tetM (Tetracycline resistance protein Tn5397), Clostridioides difficile [Q188V1]

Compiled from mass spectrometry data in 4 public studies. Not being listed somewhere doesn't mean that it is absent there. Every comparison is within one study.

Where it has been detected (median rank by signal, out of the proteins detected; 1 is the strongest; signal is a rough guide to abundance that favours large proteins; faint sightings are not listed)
- cultured cells (Clostridioides difficile with Agathobacter rectalis) | no. 290 of 1700 (1 study)
- cultured cells | no. 370 of 1600 (3 studies, 300 to 420)

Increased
- co-culture with Agathobacter rectalis vs mono-culture, in Clostridioides difficile 630 grown anaerobically in mGAM medium: 1.6x (n=4)
- spores vs vegetative cells, in spores of Clostridioides difficile 630 vs vegetative cells of Clostridioides difficile 630 grown in culture: 5.3x (n=3)